**Os02g0117100 (Os02g0117100 protein) in Oryza sativa**

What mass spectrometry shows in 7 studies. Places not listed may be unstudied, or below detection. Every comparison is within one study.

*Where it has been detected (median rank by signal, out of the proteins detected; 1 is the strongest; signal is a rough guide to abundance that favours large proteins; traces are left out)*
- leaf  rank 880 of 7500 (5 studies, 450 to 3400)
- seedling  rank 1400 of 4200 (1 study)
- shoot (Oryza sativa with Rhizoctonia solani)  rank 1700 of 4300 (1 study)
- shoot  rank 1700 of 4300 (1 study)
- seed  rank 3900 of 6000 (1 study)

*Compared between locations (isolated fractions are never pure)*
- Oryza sativa; seed vs leaf: 1.6x lower (n=3)